GXYLT1 – Glucoside xylosyltransferase 1 in Gallus gallus

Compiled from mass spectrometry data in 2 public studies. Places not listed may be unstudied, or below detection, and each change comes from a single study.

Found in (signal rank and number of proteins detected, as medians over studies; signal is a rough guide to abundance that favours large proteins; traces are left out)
* chondrogenic micromass culture [rank 2700 of 5900 (1 study)]

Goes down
* day 15 vs day 1 of chondrogenic culture [chondrogenic micromass cultures from chicken embryonic limb bud chondroprogenitor cells]: 1.9x (n=3)

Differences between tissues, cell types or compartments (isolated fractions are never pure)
* migrasomes (collagen) vs cell body [Gallus gallus embryo cells]: 2.8x higher (n=3)
* migrasomes (trypsin) vs cell body [Gallus gallus embryo cells]: 2.5x higher (n=2)